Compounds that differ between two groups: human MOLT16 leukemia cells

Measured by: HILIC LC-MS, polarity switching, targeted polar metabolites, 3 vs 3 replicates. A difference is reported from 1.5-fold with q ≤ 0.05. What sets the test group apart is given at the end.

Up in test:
- Asparagine: 5.4x, 3/3 agree, q=0.0002
- UDP-GlcNAc: 2.4x, 3/3 agree, q=0.003
- Citric acid: 1.9x, 3/3 agree, q=0.02
- Carnitine: 1.6x, 3/3 agree, q=0.02

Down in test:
- IMP: 21x, 3/3 agree, q=0.003
- Ribose 1-phosphate: 7.1x, 3/3 agree, q=0.003
- Sedoheptulose 7-phosphate: 3.9x, 3/3 agree, q=0.003
- Dihydroorotic acid: 3.4x, 3/3 agree, q=0.002
- Glycerol 3-phosphate: 2.6x, 3/3 agree, q=0.04
- Glycine: 2.1x, 3/3 agree, q=0.009
- NADH: 1.8x, 3/3 agree, q=0.04
- N-Acetylglutamic acid: 1.7x, 3/3 agree, q=0.02

What differed: BCS plus copper chloride vs BCS alone. MOLT16 T-ALL cells were cultured for 6-8 days with the copper chelator bathocuproinedisulfonic acid (BCS), either alone or together with 50 µM copper(II) chloride. This comparison asks which metabolic effects of chelation are due to copper loss, because added copper should saturate the chelator and restore supply to copper enzymes such as cytochrome c oxidase.

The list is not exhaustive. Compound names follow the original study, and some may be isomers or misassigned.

Copper reverses the main chelation effects: IMP drops about 21-fold, and ribose 1-phosphate and dihydroorotate also fall. Asparagine and UDP-GlcNAc rise again. Untreated cells closely resemble the copper-supplemented cells, so these changes track copper availability rather than the chelator itself.